RUVBL1, RuvB-like helicase, Gallus gallus [F1N8Z4]

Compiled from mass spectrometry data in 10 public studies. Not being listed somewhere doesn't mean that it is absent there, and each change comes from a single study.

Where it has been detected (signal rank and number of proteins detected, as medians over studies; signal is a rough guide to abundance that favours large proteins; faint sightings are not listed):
- DT40 cells	no. 130 of 5100 (2 studies, 98 to 170)
- bursa of Fabricius (Gallus gallus with Reticuloendotheliosis virus)	no. 230 of 5600 (1 study)
- chondrogenic micromass culture	no. 450 of 5900 (1 study)
- brain	no. 700 of 6300 (1 study)
- embryonic fibroblasts	no. 490 of 2300 (1 study)
- midbrain	no. 800 of 5800 (1 study)
- skeletal muscle	no. 500 of 1000 (1 study)
- liver	no. 1000 of 3300 (2 studies, 580 to 1500)

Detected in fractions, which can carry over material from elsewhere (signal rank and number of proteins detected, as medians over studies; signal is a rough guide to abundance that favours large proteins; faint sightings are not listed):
- DT40 cells, chromatin	no. 100 of 4200 (1 study)

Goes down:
- day 15 vs day 1 of chondrogenic culture — chondrogenic micromass cultures from chicken embryonic limb bud chondroprogenitor cells — 2.1-fold (n=3)

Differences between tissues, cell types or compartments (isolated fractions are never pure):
- migrasomes (trypsin) vs cell body — Gallus gallus embryo cells — 1.4-fold lower (n=2)